**Pseudomonas aeruginosa fabZ, 3-hydroxyacyl-[acyl-carrier-protein] dehydratase FabZ [Q9HXY7]**

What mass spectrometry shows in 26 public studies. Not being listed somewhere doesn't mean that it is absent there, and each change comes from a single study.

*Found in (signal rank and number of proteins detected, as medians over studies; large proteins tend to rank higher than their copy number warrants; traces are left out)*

  cultured cells (Pseudomonas aeruginosa with Pseudomonas phage phiKZ); #310 of 3000 (2 studies, 250 to 370)
  intracellular in epithelial cells (Pseudomonas aeruginosa with Homo sapiens); #370 of 4200 (1 study)
  cultured cells (Pseudomonas aeruginosa with Pseudomonas phage WCHPA-P1); #410 of 3400 (1 study)
  cultured cells; #490 of 2700 (19 studies, middle half 360 to 720)
  pellicle biofilm; #510 of 1800 (1 study)

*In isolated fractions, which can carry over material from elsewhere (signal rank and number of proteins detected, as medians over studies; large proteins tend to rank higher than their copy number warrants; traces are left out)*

  cultured cells, extracellular vesicles; #74 of 1800 (1 study)
  cultured cells, polyphosphate granule-enriched pellet; #48 of 720 (1 study)
  cultured cells, soluble fraction; #360 of 2200 (1 study)
  cultured cells, membranes; #790 of 3600 (1 study)

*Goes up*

  Pseudomonas aeruginosa cultured in LB medium to early stationary phase; oxaborole-resistant mutant 10 vs wild type: 1.7-fold (n=4)
  Pseudomonas aeruginosa UCBPP-PA14 cells in MOPS minimal medium; nutrient-replete growth vs 48 h nitrogen starvation: 1.9-fold (n=4)

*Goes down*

  Pseudomonas aeruginosa PA14 liquid cultures; 10 h vs 1 h of growth: 2-fold (n=4)

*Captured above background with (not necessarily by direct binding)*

  probe-labelled, biotin-enriched proteins from Pseudomonas aeruginosa PAO1 cells; heme probe IW02 vs DMSO: 2.6-fold (n=4)